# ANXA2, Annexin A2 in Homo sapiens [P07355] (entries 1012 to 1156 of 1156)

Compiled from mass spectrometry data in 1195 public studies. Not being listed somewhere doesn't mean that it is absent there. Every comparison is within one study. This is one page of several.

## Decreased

  surgically resected lung tissue from lung adenocarcinoma patients; lung adenocarcinoma vs matched adjacent normal lung: 1.5× (n=22)
  lung tissue of non-small cell lung cancer patients; lung tumor vs normal tumor-adjacent tissue: 2.1× (n=25)
  soluble protein fraction of human lung tissue; idiopathic pulmonary fibrosis vs non-ILD control: 1.8× (n=5)
  early-stage non-small cell lung cancer tumours; large cell neuroendocrine carcinoma vs adenocarcinoma: 1.6× (n=10)
  human LX2 hepatic stellate cells; A-83-01 vs no inhibitor, both with TGFb: 1.5× (n=3)
  human LX2 hepatic stellate cells; 25% cell-free amniotic fluid vs none, both with TGFb: 1.7× (n=3)
  human MCF-7 breast cancer cells; 3T3-L1A-derived extracellular vesicles (2 µg/ml, 48 h) vs untreated: 1.5× (n=9)
  human MDA-MB-231 breast cancer cells vs human MCF-10A breast epithelial cells; MDA-MB-231 triple-negative breast cancer cells vs non-tumorigenic MCF-10A cells: 1.7× (n=9)
  primary human myotubes differentiated in culture from skeletal muscle myoblasts in serum-free medium; day 10 vs day 1 of differentiation, without IGF1: 1.5× (n=4)
  primary human myotubes differentiated in culture from skeletal muscle myoblasts in serum-free medium; day 10 vs day 1 of differentiation, with IGF1: 1.7× (n=4)
  human NB1 neuroblastoma cells; ALKAL2 with lorlatinib vs ALKAL2 alone, 24 h: 1.3× (n=2)
  human ReNcell neural stem cells differentiated into neurons; day 8 vs day 0 of neuronal induction, 3D culture: 1.3× (n=2)
  human ReNcell neural stem cells differentiated into neurons; day 18 vs day 0 of neuronal induction, 3D culture: 2× (n=2)
  in vitro differentiated human SGBS adipocytes; rosiglitazone vs DMSO (8 days): 1.9× (n=3)
  in vitro differentiated human SGBS adipocytes; 10 µM TBBPS vs DMSO (8 days): 1.6× (n=4)
  in vitro differentiated human SGBS adipocytes; 10 µM TCBPS vs DMSO (8 days): 5.7× (n=4)
  human SH-SY5Y neuroblastoma cells; retinoic acid (7 days) vs vehicle: 2× (n=3)
  human SH-SY5Y neuroblastoma cells; differentiated vs undifferentiated, wild type: 4.1× (n=3)
  human SH-SY5Y neuroblastoma cells; retinoic acid in 3% FBS for 6 days vs undifferentiated: 2× (n=3)
  human SH-SY5Y neuroblastoma cells; 3% FBS vs 10% FBS, both with retinoic acid for 6 days: 2.4× (n=3)
  full-thickness skin biopsies from leg wounds of healthy older adults; 2 days after wounding vs 1 day after wounding: 1.3× (n=14)
  full-thickness skin biopsies from leg wounds of healthy older adults; 7 days after wounding vs 1 day after wounding: 1.6× (n=14)
  formalin-fixed paraffin-embedded soft tissue sarcoma tumours from patients; leiomyosarcoma vs undifferentiated pleomorphic sarcoma: 3.1× (n=10)
  formalin-fixed paraffin-embedded soft tissue sarcoma tumours from patients; synovial sarcoma vs undifferentiated pleomorphic sarcoma: 2× (n=8)
  sonicate fluid from arthroplasty components removed at revision surgery from people; periprosthetic joint infection vs non-infectious arthroplasty failure: 3.5× (n=24)
  human SW620 colorectal adenocarcinoma cells vs human SW480 colorectal adenocarcinoma cells; SW620 vs SW480 cells: 1.5× (n=3)
  in vitro stimulated primary human T cells; chronic vs acute stimulation at day 8: 2.4× (n=3)

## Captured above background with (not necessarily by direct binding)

  streptavidin pull-downs of mitochondrial fractions from human cultured cells expressing TurboID (BF) fusions; ATP5A pull-down vs mitochondrial-targeted control, empty vector, DMSO: 3× (n=3)
  biotinylated DNA pull-downs from nuclear extracts of human glioblastoma stem cells; IQGAP3 promoter region 1 DNA pull-down vs control pull-down: 5.1× (n=2)
  streptavidin pull-downs from human HCT116 cells; RPN11-biotin pull-down vs untagged wild-type control, not crosslinked: 3.2× (n=2)
  anti-MFN2 immunoprecipitations from human MShef11 embryonic stem cells vs anti-IgG control immunoprecipitations from human MShef11 embryonic stem cells; MFN2 pull-down vs IgG control pull-down, in wild-type cells: 2.5× (n=3)
  streptavidin pull-downs from patient-derived glioblastoma culture U3017MG; surface-biotinylated capture vs control capture, hypoxia: 7× (n=3)
  APEX2 proximity-labelling streptavidin pull-downs from human U2OS Flp-In T-REx cells expressing mitochondria-anchored FRB-FIS1; APEX2-ULK1-K46I vs APEX2 alone, both tethered to mitochondria: 4.9× (n=3)
  streptavidin pull-downs of biotin-phenol-labeled proteins from human UW228 medulloblastoma cells expressing FRS2 fusions; FRS2-APEX2 pull-down vs FRS2-mNeonGreen no-APEX control, in serum-free medium: 2.8× (n=3)

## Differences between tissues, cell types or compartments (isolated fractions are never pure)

  Homo sapiens Achilles tendon; interfascicular matrix vs fascicles, middle-aged Achilles tendon: 5.2× higher (n=5)
  Homo sapiens Achilles tendon; interfascicular matrix vs fascicles, old Achilles tendon: 6.7× higher (n=4)
  Homo sapiens anterior tibialis tendon; interfascicular matrix vs fascicles, middle-aged anterior tibialis tendon: 3.7× higher (n=4)
  Homo sapiens anterior tibialis tendon; interfascicular matrix vs fascicles, old anterior tibialis tendon: 3× higher (n=5)
  extracellular vesicles isolated by density gradient from postmortem brain tissue of individuals with Alzheimer's disease; density fraction 4 (endo-lysosomal-enriched EVs) vs fraction 1 (plasma membrane-enriched EVs): 2.1× lower (n=8)
  extracellular vesicles isolated by density gradient from postmortem brain tissue of individuals with Alzheimer's disease; density fraction 7 (mitochondria-enriched EVs) vs fraction 4 (endo-lysosomal-enriched EVs): 1.8× lower (n=8)
  extracellular vesicles isolated by density gradient from postmortem brain tissue of individuals with Alzheimer's disease; density fraction 8 vs fraction 1: 2.7× lower (n=5)
  archival FFPE triple-negative breast cancer tissue, laser-microdissected cellular neighborhoods; immune-enriched vs tumor-enriched cellular neighborhood: 1.5× higher (n=4)
  Homo sapiens CD4+ T cells; nucleus vs cytosol, resting cells: 3.4× lower (n=3)
  Homo sapiens CD4+ T cells; membrane/organelle fraction vs cytosol, resting cells: 2× lower (n=3)
  Homo sapiens; CD8+ T cells vs B cells: 2.3× higher (n=4)
  Homo sapiens; artery vs adjacent parenchyma, non-demented control: 2.5× higher (n=4)
  cortical brain tissue of healthy adult humans; isolated cerebral vessels vs bulk cortical tissue: 67× higher (n=4)
  microdissected layers of human developing neocortex; cortical plate vs ventricular zone: 3× lower (n=4, technical repeats)
  Homo sapiens; cultured fibroblasts vs cultured keratinocytes: 3.8× lower (n=5)
  conditioned medium of human DiFi colorectal cancer cells; exomeres vs extracellular vesicle pellet, 2D culture: 5.8× lower (n=3)
  conditioned medium of human DiFi colorectal cancer cells; exomeres vs extracellular vesicle pellet, 3D culture: 21× lower (n=3)
  conditioned medium of human DiFi colorectal cancer cells grown in a 3D hollow-fiber bioreactor; non-vesicular fraction vs small EVs: 2.8× lower (n=4)
  laser-capture microdissected formalin-fixed lung tissue from humans; fibroblastic foci vs IPF alveoli: 1.9× lower (n=12)
  Homo sapiens foreskin fibroblasts; nuclear vs cytoplasmic fraction, mock-infected: 6.9× lower (n=3)
  Homo sapiens HBMEC/ciB cells; plasma membrane vs crude membrane in HBMEC/ciB cells: 1.6× higher (n=3)
  Homo sapiens hCMEC/D3 cells; plasma membrane vs crude membrane in hCMEC/D3 cells: 1.7× higher (n=3)
  Homo sapiens HEK293 cells; plasma membrane vs whole cell lysate: 55× higher (n=3)
  Homo sapiens HEK293F cells; nuclear fraction vs cytoplasmic fraction: 2.4× lower (n=4)
  Homo sapiens; HepG2 cells vs PH5CH hepatocytes: 86× lower (n=3)
  Homo sapiens; HLE cells vs PH5CH hepatocytes: 1.6× lower (n=3)
  Homo sapiens; HUVECs vs iPSCs: 35× higher (n=3)
  extracellular vesicles from conditioned medium of human Jurkat cells; 30,000 g pellet vs 10,000 g pellet: 1.9× higher (n=3)
  extracellular vesicles from conditioned medium of human Jurkat cells; 100,000 g pellet vs 10,000 g pellet: 3.5× higher (n=3)
  Homo sapiens; KURAMOCHI vs OVSAHO cells: 6.5× higher (n=6)
  Homo sapiens; KURAMOCHI vs CAOV3 cells: 4.7× higher (n=6)
  sorted cells of the IDH1-mutant astrocytoma-derived line LGG275 after growth factor withdrawal; CD44-negative GLAST-negative oligodendrocyte-like cells vs CD44-positive GLAST-positive astrocyte-like cells: 4.7× lower (n=3)
  Homo sapiens; MCF-7 vs HEK293 cells: 2.1× higher (n=3)
  Homo sapiens extracellular vesicles; MDA-MB-231 exosomes vs MCF7 exosomes: 5.8× higher (n=4)
  extracellular vesicles from human MDA-MB-231 breast cancer cells; MoVes vs small EVs: 1.7× higher (n=3)
  Homo sapiens extracellular vesicles; MDA-MB-453 exosomes vs MCF7 exosomes: 2.7× higher (n=4)
  Homo sapiens; monocytes vs CD8+ T cells: 1.9× higher (n=4)
  serum-free conditioned medium of human MRC5 lung fibroblasts; extracellular vesicle fraction vs soluble factor fraction: 3× higher (n=5)
  Homo sapiens; hSYN1::dTomato+ neurons vs SOX2::EGFP+ progenitors at day 60: 1.3× lower (n=3)
  Homo sapiens; hSYN1::dTomato+ neurons vs SOX2::EGFP+ progenitors at day 90: 1.5× lower (n=3)
  Homo sapiens; hSYN1::dTomato+ neurons vs SOX2::EGFP+ progenitors at day 120: 1.4× higher (n=3)
  Homo sapiens; ductal organoids vs exocrine tissue: 6.4× higher (n=2)
  Homo sapiens; islets vs exocrine tissue, non-pregnant: 2.3× lower (n=6)
  Homo sapiens; PC3 vs 22RV1 cells, both vehicle controls in full medium: 7.8× higher (n=2)
  Homo sapiens; skull vs pelvis: 2.2× higher (n=15)
  Homo sapiens; skull vs vertebra: 2× higher (n=15)
  Homo sapiens; tumor cell compartment vs stroma compartment, primary tumor: 16× lower (n=12)
  human SW480 colorectal cancer cells; small extracellular vesicles vs cell lysate: 2.6× higher (n=3)
  human SW480 colorectal cancer cells; large extracellular vesicles vs cell lysate: 2.5× higher (n=3)
  human SW620 colorectal cancer cells; small extracellular vesicles vs cell lysate: 5.1× higher (n=3)
  human SW620 colorectal cancer cells; large extracellular vesicles vs cell lysate: 5.7× higher (n=3)
  human SW620 colorectal cancer cells; small membrane-bound remnants vs cell lysate: 2.7× higher (n=3)

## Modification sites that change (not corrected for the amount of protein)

  K115 GlyGly(K) remnant of ubiquitin and ISG15 conjugation (P07355): lipid droplets isolated from oleic acid-treated, Mycobacterium tuberculosis-infected human THP-1 macrophages; ISG15 knockdown vs control: 1.9× lower (n=3)
  K227 ubiquitination (GlyGly-Lys) (P07355): human A549-ACE2 cells; SARS-CoV-2 infection (24 h) vs mock: 1.8× higher (n=4)
  K227 acetylation (P07355): human HAP1 cells; HDAC3 knockout with catalytically inactive HDAC3 vs wild type: 1.4× lower (n=3)
  S12 phosphorylation (P07355): human HaCaT cells; 10% serum (10 min) vs untreated: 3× higher (n=4)
  S12 phosphorylation (P07355): human HCT116 cells; Salmonella infection (30 min) vs uninfected: 2.3× higher (n=3)
  S12 phosphorylation (P07355): human HCT116 cells; Salmonella infection (2 h) vs uninfected: 1.5× higher (n=3)
  S12 phosphorylation (P07355): primary human monocyte-derived macrophages differentiated in vitro from blood CD14+ monocytes; M2a (M-CSF, then IL-4 and IL-13) vs M1 (GM-CSF, then LPS and IFN-γ): 4.5× higher (n=4)
  S12 phosphorylation (P07355): human OVCAR5 ovarian cancer cells; cisplatin for 24 h vs untreated, V5-CT45 cells: 3.2× lower (n=4)
  S12 phosphorylation (P07355): differentiated human SGBS adipocytes at day 12; 2 µM rosiglitazone vs solvent control: 1.6× higher (n=4)
  S12 phosphorylation (P07355): differentiated human SGBS adipocytes at day 12 vs human SGBS preadipocytes; differentiated adipocytes (solvent) vs preadipocytes: 2.2× lower (n=4)
  S12 phosphorylation (P07355): human U251 glioblastoma cells; 10 µM L41 (72 h) vs untreated: 1.7× higher (n=4)
  S127 phosphorylation (P07355): human RPE-1 retinal pigment epithelial cells; kinase-dead DYRK1A(K188R)-SFB vs wild-type DYRK1A-SFB overexpression: 1.4× lower (n=4)
  S127 phosphorylation (P07355): differentiated human SGBS adipocytes at day 12; 2 µM rosiglitazone vs solvent control: 1.7× lower (n=4)
  S127 phosphorylation (P07355): human U251 glioblastoma cells; 10 µM ALGERNON (72 h) vs untreated: 1.8× lower (n=4)
  S127 phosphorylation (P07355): human U2OS cells; SP600125 (10 µM, 48 h) vs DMSO: 1.4× lower (n=3)
  S164 phosphorylation (P07355): differentiated human SGBS adipocytes at day 12; 2 µM rosiglitazone vs solvent control: 1.7× lower (n=4)
  S18 phosphorylation (P07355): differentiated human SGBS adipocytes at day 12; 2 µM rosiglitazone vs solvent control: 3.8× higher (n=4)
  S18 phosphorylation (P07355): differentiated human SGBS adipocytes at day 12 vs human SGBS preadipocytes; differentiated adipocytes (solvent) vs preadipocytes: 6.9× lower (n=4)
  S184 phosphorylation (P07355): human ML-1 cells; 10% serum (10 min) vs untreated: 10× lower (n=4)
  S184 phosphorylation (P07355): human retinal pigment epithelial cells; USP7 inhibitor (4 h) vs untreated: 1.4× higher (n=2)
  S184 phosphorylation (P07355): human RPE-1 retinal pigment epithelial cells; kinase-dead DYRK1A(K188R)-SFB vs wild-type DYRK1A-SFB overexpression: 1.6× lower (n=4)
  S2 phosphorylation (P07355): human A549 cells; HBSS starvation (1 h) vs fed DMEM: 2.7× higher (n=6)
  S2 phosphorylation (P07355): human cardiac myocytes (HCM) in culture; 10% serum (10 min) vs untreated: 1.6× lower (n=4)
  S2 phosphorylation (P07355): human OVCAR5 ovarian cancer cells; cisplatin for 24 h vs untreated, V5-CT45 cells: 3.6× lower (n=4)
  S2 phosphorylation (P07355): human SW-480 colorectal adenocarcinoma cells; LB-100 (4 µM, 12 h) vs untreated: 1.6× higher (n=4)
  S215 phosphorylation (P07355): human RPE-1 retinal pigment epithelial cells; kinase-dead DYRK1A(K188R)-SFB vs wild-type DYRK1A-SFB overexpression: 1.9× lower (n=4)
  S22 phosphorylation (P07355): differentiated human SGBS adipocytes at day 12; 2 µM rosiglitazone vs solvent control: 3.5× higher (n=4)
  S22 phosphorylation (P07355): differentiated human SGBS adipocytes at day 12 vs human SGBS preadipocytes; differentiated adipocytes (solvent) vs preadipocytes: 6.8× lower (n=4)
  S221 phosphorylation (P07355): human PANC-1 pancreatic carcinoma cells; vvDD-IL2 vaccinia virus infection vs mock: 1.7× lower (n=4)
  S234 phosphorylation (P07355): human cardiac myocytes (HCM) in culture; 10% serum (10 min) vs untreated: 7.6× higher (n=4)
  S26 phosphorylation (P07355): human A549 cells; HBSS starvation (1 h) vs fed DMEM: 2.5× higher (n=6)
  S26 phosphorylation (P07355): human OE19 oesophageal adenocarcinoma cells; lapatinib (24 h) vs DMSO: 2.5× lower (n=3)
  S26 phosphorylation (P07355): human OVCAR5 ovarian cancer cells; cisplatin for 24 h vs untreated, V5-CT45 cells: 3× lower (n=4)
  S26 phosphorylation (P07355): differentiated human SGBS adipocytes at day 12; 2 µM rosiglitazone vs solvent control: 2.9× higher (n=4)
  S26 phosphorylation (P07355): differentiated human SGBS adipocytes at day 12 vs human SGBS preadipocytes; differentiated adipocytes (solvent) vs preadipocytes: 3.8× lower (n=4)
  S26 phosphorylation (P07355): human SW-480 colorectal adenocarcinoma cells; LB-100 (4 µM, 12 h) vs untreated: 2.2× higher (n=4)
  S89 phosphorylation (P07355): human cardiac myocytes (HCM) in culture; 10% serum (10 min) vs untreated: 9× lower (n=4)
  T123 phosphorylation (P07355): differentiated human SGBS adipocytes at day 12; 2 µM rosiglitazone vs solvent control: 1.8× lower (n=4)
  T19 phosphorylation (P07355): differentiated human SGBS adipocytes at day 12; 2 µM rosiglitazone vs solvent control: 4.1× higher (n=4)
  T19 phosphorylation (P07355): differentiated human SGBS adipocytes at day 12 vs human SGBS preadipocytes; differentiated adipocytes (solvent) vs preadipocytes: 6.4× lower (n=4)
  T19 phosphorylation (P07355): human SW-480 colorectal adenocarcinoma cells; LB-100 (4 µM, 12 h) vs untreated: 4.3× higher (n=4)
  T3 phosphorylation (P07355): human ACHN kidney cancer cells with scrambled shRNA; 24 h after ionizing irradiation vs not irradiated, scrambled shRNA: 2.2× higher (n=4)
  T3 phosphorylation (P07355): human cardiac myocytes (HCM) in culture; 10% serum (10 min) vs untreated: 2.1× lower (n=4)
  T3 phosphorylation (P07355): human OVCAR5 ovarian cancer cells; cisplatin for 24 h vs untreated, V5-CT45 cells: 3× lower (n=4)
  T3 phosphorylation (P07355): human SW-480 colorectal adenocarcinoma cells; LB-100 (4 µM, 12 h) vs untreated: 1.6× higher (n=4)
  T31 phosphorylation (P07355): human RPE-1 retinal pigment epithelial cells; kinase-dead DYRK1A(K188R)-SFB vs wild-type DYRK1A-SFB overexpression: 1.8× lower (n=4)
  Y188 phosphorylation (P07355): human JMSU1 bladder cancer cells; erdafitinib-resistant vs parental: 8× higher (n=3)
  Y238 tyrosine phosphorylation (P07355): human HBL1 B-cell lymphoma cells; CSK inhibitor (15 min) vs DMSO: 1.6× higher (n=3)
  Y238 tyrosine phosphorylation (P07355): human TMD8 B-cell lymphoma cells expressing analog-sensitive CSK-T266G; 3-IB-PP1 (15 min) vs DMSO: 1.6× higher (n=2)
  Y238 tyrosine phosphorylation (P07355): human TMD8 B-cell lymphoma cells; CSK inhibitor (15 min) vs DMSO: 2.7× higher (n=3)
  Y238 phosphotyrosine (P07355): orthotopic xenograft tumours of human HPAF-II pancreatic cancer cells in NSG mice; ETC-159 (56 h) vs vehicle: 1.9× higher (n=5)
  Y24 phosphorylation (P07355): human ML-1 cells; 10% serum (10 min) vs untreated: 1.9× higher (n=4)
  Y24 phosphorylation (P07355): differentiated human SGBS adipocytes at day 12; 2 µM rosiglitazone vs solvent control: 2.4× higher (n=4)
  Y24 phosphorylation (P07355): human SW-480 colorectal adenocarcinoma cells; LB-100 (4 µM, 12 h) vs untreated: 2.3× higher (n=4)
  Y24 tyrosine phosphorylation (P07355): human TMD8 B-cell lymphoma cells expressing analog-sensitive CSK-T266G; 3-IB-PP1 (120 min) vs DMSO: 2× lower (n=2)
  Y24 tyrosine phosphorylation (P07355): human TMD8 B-cell lymphoma cells; CSK inhibitor (120 min) vs DMSO: 4.8× lower (n=3)
  Y30 phosphorylation (P07355): human JMSU1 bladder cancer cells; erdafitinib-resistant vs parental: 6.1× higher (n=3)
  Y30 tyrosine phosphorylation (P07355): human TMD8 B-cell lymphoma cells expressing analog-sensitive CSK-T266G; 3-IB-PP1 (15 min) vs DMSO: 3× lower (n=2)
  Y30 tyrosine phosphorylation (P07355): human TMD8 B-cell lymphoma cells expressing analog-sensitive CSK-T266G; 3-IB-PP1 (120 min) vs DMSO: 1.8× lower (n=2)